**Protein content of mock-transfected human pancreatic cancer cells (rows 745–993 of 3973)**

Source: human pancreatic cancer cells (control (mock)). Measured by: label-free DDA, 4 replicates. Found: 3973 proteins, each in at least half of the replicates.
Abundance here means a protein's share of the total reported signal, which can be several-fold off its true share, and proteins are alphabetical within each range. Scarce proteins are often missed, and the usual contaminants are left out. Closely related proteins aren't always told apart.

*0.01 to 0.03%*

| Gene name | Protein |
| --- | --- |
| AATF | Protein AATF |
| ABHD12 | Lysophosphatidylserine lipase ABHD12 |
| ABHD16A | Phosphatidylserine lipase ABHD16A |
| ACACA | Acetyl-CoA carboxylase 1 |
| ACOT13 | Acyl-coenzyme A thioesterase 13 |
| ACOT9 | Acyl-coenzyme A thioesterase 9, mitochondrial |
| ACSF2 | Medium-chain acyl-CoA ligase ACSF2, mitochondrial |
| ACTN1 | Alpha-actinin-1 |
| ACTN4 | Alpha-actinin-4 |
| ACTR3 | Actin-related protein 3 |
| ADH5 | Alcohol dehydrogenase class-3 |
| ADPGK | ADP-dependent glucokinase |
| AFG1L | AFG1-like ATPase |
| AKR7A2 | Aflatoxin B1 aldehyde reductase member 2 |
| ALDH3A2 | Aldehyde dehydrogenase family 3 member A2 |
| ALDH6A1 | Methylmalonate-semialdehyde/malonate-semialdehyde dehydrogenase [acylating], mitochondrial |
| ANK2 | Ankyrin-2 |
| AP2B1 | AP-2 complex subunit beta |
| ARID3B | AT-rich interactive domain-containing protein 3B |
| ARMC9 | LisH domain-containing protein ARMC9 |
| ARPC4 | Actin-related protein 2/3 complex subunit 4 |
| ATP6V1B2 | V-type proton ATPase subunit B, brain isoform |
| ATRX | Transcriptional regulator ATRX |
| BCKDHA | 2-oxoisovalerate dehydrogenase subunit alpha, mitochondrial |
| BUB3 | Mitotic checkpoint protein BUB3 |
| BYSL | Bystin |
| CAMLG | Guided entry of tail-anchored proteins factor CAMLG |
| CAPN1 | Calpain-1 catalytic subunit |
| CCAR1 | Cell division cycle and apoptosis regulator protein 1 |
| CCAR2 | Cell cycle and apoptosis regulator protein 2 |
| CDK7 | Cyclin-dependent kinase 7 |
| CERS2 | Ceramide synthase 2 |
| CHMP4B | Charged multivesicular body protein 4b |
| CKB | Creatine kinase B-type |
| CLGN | Calmegin |
| CLPB | Mitochondrial disaggregase |
| CLPP | ATP-dependent Clp protease proteolytic subunit, mitochondrial |
| COL6A1 | Collagen alpha-1(VI) chain |
| CPD | Carboxypeptidase D |
| CPNE3 | Copine-3 |
| CPOX | Oxygen-dependent coproporphyrinogen-III oxidase, mitochondrial |
| CRABP2 | Cellular retinoic acid-binding protein 2 |
| CRTAP | Cartilage-associated protein |
| CSNK2A1 | Casein kinase II subunit alpha |
| CYB5B | Cytochrome b5 type B |
| CYP51A1 | Lanosterol 14-alpha demethylase |
| DDR2 | Discoidin domain-containing receptor 2 |
| DDX10 | Probable ATP-dependent RNA helicase DDX10 |
| DDX46 | Probable ATP-dependent RNA helicase DDX46 |
| DDX47 | Probable ATP-dependent RNA helicase DDX47 |
| DDX54 | ATP-dependent RNA helicase DDX54 |
| DDX56 | Probable ATP-dependent RNA helicase DDX56 |
| DDX6 | Probable ATP-dependent RNA helicase DDX6 |
| DECR1 | 2,4-dienoyl-CoA reductase [(3E)-enoyl-CoA-producing], mitochondrial |
| DHX37 | Probable ATP-dependent RNA helicase DHX37 |
| DHX40 | Probable ATP-dependent RNA helicase DHX40 |
| DIDO1 | Death-inducer obliterator 1 |
| DLG1 | Disks large homolog 1 |
| DNAJA3 | DnaJ homolog subfamily A member 3, mitochondrial |
| DNAJC3 | DnaJ homolog subfamily C member 3 |
| DNAJC30 | DnaJ homolog subfamily C member 30, mitochondrial |
| DNM1L | Dynamin-1-like protein |
| DNMT1 | DNA (cytosine-5)-methyltransferase 1 |
| DPM1 | Dolichol-phosphate mannosyltransferase subunit 1 |
| EARS2 | Nondiscriminating glutamyl-tRNA synthetase EARS2, mitochondrial |
| EBNA1BP2 | Probable rRNA-processing protein EBP2 |
| EEF1B2 | Elongation factor 1-beta |
| EEF1D | Elongation factor 1-delta |
| EIF2S1 | Eukaryotic translation initiation factor 2 subunit 1 |
| EIF3CL | Eukaryotic translation initiation factor 3 subunit C-like protein |
| EIF3L | Eukaryotic translation initiation factor 3 subunit L |
| EIF5A | Eukaryotic translation initiation factor 5A-1 |
| EIF5B | Eukaryotic translation initiation factor 5B |
| ELP3 | Elongator complex protein 3 |
| EMC1 | ER membrane protein complex subunit 1 |
| EMD | Emerin |
| ERAP1 | Endoplasmic reticulum aminopeptidase 1 |
| ERGIC1 | Endoplasmic reticulum-Golgi intermediate compartment protein 1 |
| ERMP1 | Endoplasmic reticulum metallopeptidase 1 |
| FAF2 | FAS-associated factor 2 |
| FAM98B | Protein FAM98B |
| FDPS | Farnesyl pyrophosphate synthase |
| FKBP2 | Peptidyl-prolyl cis-trans isomerase FKBP2 |
| FKBP4 | Peptidyl-prolyl cis-trans isomerase FKBP4 |
| FKBP9 | Peptidyl-prolyl cis-trans isomerase FKBP9 |
| GAR1 | H/ACA ribonucleoprotein complex subunit 1 |
| GARS1 | Glycine--tRNA ligase |
| GATAD2A | Transcriptional repressor p66-alpha |
| GCDH | Glutaryl-CoA dehydrogenase, mitochondrial |
| GCN1 | Stalled ribosome sensor GCN1 |
| GDI2 | Rab GDP dissociation inhibitor beta |
| GFPT1 | Glutamine--fructose-6-phosphate aminotransferase [isomerizing] 1 |
| GNAS | Guanine nucleotide-binding protein G(s) subunit alpha isoforms XLas |
| GNL3 | Guanine nucleotide-binding protein-like 3 |
| GNS | N-acetylglucosamine-6-sulfatase |
| GRSF1 | G-rich sequence factor 1 |
| GTF2F1 | General transcription factor IIF subunit 1 |
| GTF3C1 | General transcription factor 3C polypeptide 1 |
| H1-10 | Histone H1.10 |
| H6PD | GDH/6PGL endoplasmic bifunctional protein |
| HNRNPA0 | Heterogeneous nuclear ribonucleoprotein A0 |
| HNRNPAB | Heterogeneous nuclear ribonucleoprotein A/B |
| HNRNPH1 | Heterogeneous nuclear ribonucleoprotein H |
| IDH3G | Isocitrate dehydrogenase [NAD] subunit gamma, mitochondrial |
| IFITM3 | Interferon-induced transmembrane protein 3 |
| IK | Protein Red |
| IMP3 | U3 small nucleolar ribonucleoprotein protein IMP3 |
| IMPDH2 | Inosine-5'-monophosphate dehydrogenase 2 |
| ITGA2 | Integrin alpha-2 |
| KMT2A | Histone-lysine N-methyltransferase 2A |
| L2HGDH | L-2-hydroxyglutarate dehydrogenase, mitochondrial |
| LAMP2 | Lysosome-associated membrane glycoprotein 2 |
| LAMTOR1 | Ragulator complex protein LAMTOR1 |
| LARGE2 | Xylosyl- and glucuronyltransferase LARGE2 |
| LARS1 | Leucine--tRNA ligase, cytoplasmic |
| LGALS1 | Galectin-1 |
| LSM2 | U6 snRNA-associated Sm-like protein LSm2 |
| LSS | Lanosterol synthase |
| MAD1L1 | Mitotic spindle assembly checkpoint protein MAD1 |
| MAN2A1 | Alpha-mannosidase 2 |
| MARS1 | Methionine--tRNA ligase, cytoplasmic |
| MCM6 | DNA replication licensing factor MCM6 |
| MDH1 | Malate dehydrogenase, cytoplasmic |
| MRPL14 | Large ribosomal subunit protein uL14m |
| MRPL15 | Large ribosomal subunit protein uL15m |
| MRPL17 | Large ribosomal subunit protein bL17m |
| MRPL47 | Large ribosomal subunit protein uL29m |
| MRPS26 | Small ribosomal subunit protein mS26 |
| MRPS28 | Small ribosomal subunit protein bS1m |
| MRPS35 | Small ribosomal subunit protein mS35 |
| MRPS7 | Small ribosomal subunit protein uS7m |
| MSH2 | DNA mismatch repair protein Msh2 |
| MTX1 | Metaxin-1 |
| MYO19 | Unconventional myosin-XIX |
| NARS1 | Asparagine--tRNA ligase, cytoplasmic |
| NCAPD2 | Condensin complex subunit 1 |
| NDUFA10 | NADH dehydrogenase [ubiquinone] 1 alpha subcomplex subunit 10, mitochondrial |
| NDUFAF2 | NADH dehydrogenase [ubiquinone] 1 alpha subcomplex assembly factor 2 |
| NDUFB4 | NADH dehydrogenase [ubiquinone] 1 beta subcomplex subunit 4 |
| NDUFS5 | NADH dehydrogenase [ubiquinone] iron-sulfur protein 5 |
| NFU1 | NFU1 iron-sulfur cluster scaffold homolog, mitochondrial |
| NIFK | MKI67 FHA domain-interacting nucleolar phosphoprotein |
| NLE1 | Notchless protein homolog 1 |
| NUCB2 | Nucleobindin-2 |
| NUP107 | Nuclear pore complex protein Nup107 |
| NUP160 | Nuclear pore complex protein Nup160 |
| PAICS | Bifunctional phosphoribosylaminoimidazole carboxylase/phosphoribosylaminoimidazole succinocarboxamide synthetase |
| PCYOX1 | Prenylcysteine oxidase 1 |
| PDCD6 | Programmed cell death protein 6 |
| PDHX | Pyruvate dehydrogenase protein X component, mitochondrial |
| PEBP1 | Phosphatidylethanolamine-binding protein 1 |
| PELP1 | Proline-, glutamic acid- and leucine-rich protein 1 |
| PFKP | ATP-dependent 6-phosphofructokinase, platelet type |
| PGRMC2 | Membrane-associated progesterone receptor component 2 |
| PI4K2A | Phosphatidylinositol 4-kinase type 2-alpha |
| PITRM1 | Presequence protease, mitochondrial |
| PLOD2 | Procollagen-lysine,2-oxoglutarate 5-dioxygenase 2 |
| PLRG1 | Pleiotropic regulator 1 |
| PMPCB | Mitochondrial-processing peptidase subunit beta |
| POLR1A | DNA-directed RNA polymerase I subunit RPA1 |
| PPAN | Suppressor of SWI4 1 homolog |
| PPM1G | Protein phosphatase 1G |
| PPP2R1A | Serine/threonine-protein phosphatase 2A 65 kDa regulatory subunit A alpha isoform |
| PRPF4 | U4/U6 small nuclear ribonucleoprotein Prp4 |
| PRPF40A | Pre-mRNA-processing factor 40 homolog A |
| PSMA5 | Proteasome subunit alpha type-5 |
| PSMA7 | Proteasome subunit alpha type-7 |
| PSMC1 | 26S proteasome regulatory subunit 4 |
| PSMC3 | 26S proteasome regulatory subunit 6A |
| PSMD12 | 26S proteasome non-ATPase regulatory subunit 12 |
| PSPC1 | Paraspeckle component 1 |
| PSPH | Phosphoserine phosphatase |
| PTCD3 | Small ribosomal subunit protein mS39 |
| PTGES2 | Prostaglandin E synthase 2 |
| PTK7 | Inactive tyrosine-protein kinase 7 |
| PTPN13 | Tyrosine-protein phosphatase non-receptor type 13 |
| PTRH2 | Peptidyl-tRNA hydrolase 2, mitochondrial |
| RAB5C | Ras-related protein Rab-5C |
| RAE1 | mRNA export factor RAE1 |
| RAI14 | Ankycorbin |
| RANGAP1 | Ran GTPase-activating protein 1 |
| RARS1 | Arginine--tRNA ligase, cytoplasmic |
| RBM39 | RNA-binding protein 39 |
| RCC1L | RCC1-like G exchanging factor-like protein |
| RDH13 | Retinol dehydrogenase 13 |
| RFC1 | Replication factor C subunit 1 |
| RGPD5 | RANBP2-like and GRIP domain-containing protein 5/6 |
| RPF1 | Ribosome production factor 1 |
| RPL24 | Large ribosomal subunit protein eL24 |
| RPL26 | Large ribosomal subunit protein uL24 |
| RPL28 | Large ribosomal subunit protein eL28 |
| RPL35 | Large ribosomal subunit protein uL29 |
| RPS17 | Small ribosomal subunit protein eS17 |
| RPS23 | Small ribosomal subunit protein uS12 |
| RPS28 | Small ribosomal subunit protein eS28 |
| RPSA | Small ribosomal subunit protein uS2 |
| RRS1 | Ribosome biogenesis regulatory protein homolog |
| RTN3 | Reticulon-3 |
| SAFB | Scaffold attachment factor B1 |
| SAFB2 | Scaffold attachment factor B2 |
| SARS2 | Serine--tRNA ligase, mitochondrial |
| SART1 | U4/U6.U5 tri-snRNP-associated protein 1 |
| SCARB1 | Scavenger receptor class B member 1 |
| SCARB2 | Lysosome membrane protein 2 |
| SCCPDH | Saccharopine dehydrogenase-like oxidoreductase |
| SET | Protein SET |
| SIN3A | Paired amphipathic helix protein Sin3a |
| SLC16A1 | Monocarboxylate transporter 1 |
| SLC25A11 | Mitochondrial 2-oxoglutarate/malate carrier protein |
| SLC7A5 | Large neutral amino acids transporter small subunit 1 |
| SMARCA1 | SWI/SNF-related matrix-associated actin-dependent regulator of chromatin subfamily A member 1 |
| SNAP29 | Synaptosomal-associated protein 29 |
| SNRNP70 | U1 small nuclear ribonucleoprotein 70 kDa |
| SNRPD1 | Small nuclear ribonucleoprotein Sm D1 |
| SNW1 | SNW domain-containing protein 1 |
| SRP72 | Signal recognition particle subunit SRP72 |
| SRRT | Serrate RNA effector molecule homolog |
| SRSF9 | Serine/arginine-rich splicing factor 9 |
| STT3A | Dolichyl-diphosphooligosaccharide--protein glycosyltransferase subunit STT3A |
| SUB1 | Activated RNA polymerase II transcriptional coactivator p15 |
| SUPT5H | Transcription elongation factor SPT5 |
| SUPT6H | Transcription elongation factor SPT6 |
| SYMPK | Symplekin |
| SYNE1 | Nesprin-1 |
| TARS2 | Threonine--tRNA ligase, mitochondrial |
| TCERG1 | Transcription elongation regulator 1 |
| TMED4 | Transmembrane emp24 domain-containing protein 4 |
| TMEM109 | Voltage-gated monoatomic cation channel TMEM109 |
| TMEM205 | Transmembrane protein 205 |
| TMEM68 | DGAT1/2-independent enzyme synthesizing storage lipids |
| TMX1 | Thioredoxin-related transmembrane protein 1 |
| TMX3 | Protein disulfide-isomerase TMX3 |
| TMX4 | Thioredoxin-related transmembrane protein 4 |
| TRRAP | Transformation/transcription domain-associated protein |
| UBTF | Nucleolar transcription factor 1 |
| UQCRQ | Cytochrome b-c1 complex subunit 8 |
| USP5 | Ubiquitin carboxyl-terminal hydrolase 5 |
| UTP11 | Probable U3 small nucleolar RNA-associated protein 11 |
| UTP15 | U3 small nucleolar RNA-associated protein 15 homolog |
| UTP6 | U3 small nucleolar RNA-associated protein 6 homolog |
| VAPB | Vesicle-associated membrane protein-associated protein B/C |
| WARS1 | Tryptophan--tRNA ligase, cytoplasmic |
| WDR18 | WD repeat-containing protein 18 |
| WDR75 | WD repeat-containing protein 75 |
| YWHAB | 14-3-3 protein beta/alpha |
| ZC3H14 | Zinc finger CCCH domain-containing protein 14 |
| ZC3HAV1L | Zinc finger CCCH-type antiviral protein 1-like |
| ZFPL1 | Zinc finger protein-like 1 |
| ZNF638 | Zinc finger protein 638 |